**Expressed conserved protein (CELE_F40F8.5) in Caenorhabditis elegans**

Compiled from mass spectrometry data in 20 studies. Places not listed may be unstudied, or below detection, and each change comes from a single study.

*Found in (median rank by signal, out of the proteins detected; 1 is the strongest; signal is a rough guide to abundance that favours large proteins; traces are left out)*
- adult — no. 1 of 56 (1 study)
- adult worm — no. 230 of 1900 (1 study)
- whole organism — no. 990 of 3500 (5 studies, 460 to 1900)
- whole animal — no. 1400 of 4300 (3 studies, 1100 to 4200)
- whole worm — no. 850 of 1400 (1 study)
- whole body — no. 1900 of 4900 (4 studies, 1000 to 2400)
- dauer larva — no. 1700 of 3100 (1 study)
- young adult — no. 2600 of 5200 (2 studies, 2500 to 2600)

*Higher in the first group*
- adult day 10 vs adult day 1 [single whole adult Caenorhabditis elegans worms]: 13x (n=10)
- adult day 5 vs adult day 1 [single whole adult Caenorhabditis elegans worms]: 8x (n=11)
- UV-B (60 mJ/cm2, 6 h) vs mock treatment [whole L1 larvae of Caenorhabditis elegans (wild type N2)]: 1.7x (n=5)
- UV-B (60 mJ/cm2, 6 h) vs mock treatment [whole L1 larvae of Caenorhabditis elegans lin-52(n771) mutants]: 1.6x (n=5)
- added Hsp17 vs no added chaperone [soluble fraction of lysate from non-synchronized hsp-17 deletion Caenorhabditis elegans heated at 37 °C]: 1.6x (n=4)
- day 5 vs day 1 of adulthood, wild type [whole adult C. elegans worms]: 3.2x (n=4)
- day 15 vs day 1 of adulthood, wild type [whole adult C. elegans worms]: 4.8x (n=4)
- daf-2(e1370) vs wild type, both at day 15 of adulthood [whole adult C. elegans worms]: 2.2x (n=4)
- adult day 12 vs adult day 2, both control RNAi [whole adult Caenorhabditis elegans worms fed E. coli HT115]: 2.1x (n=5)

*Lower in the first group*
- mobility class C vs mobility class A [single whole aged Caenorhabditis elegans worms]: 12x (n=10)
- mobility class C vs mobility class B [single whole aged Caenorhabditis elegans worms]: 14x (n=10)
- added Sip1 vs no added chaperone [insoluble fraction of lysate from non-synchronized hsp-17 deletion Caenorhabditis elegans heated at 37 °C]: 3.2x (n=4)

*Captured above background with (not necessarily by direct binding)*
- TurboID::PRG-1 pull-down vs TurboID::PIE-1 3'UTR control [TurboID proximity-labelling pull-downs from adult Caenorhabditis elegans]: 150x (n=3)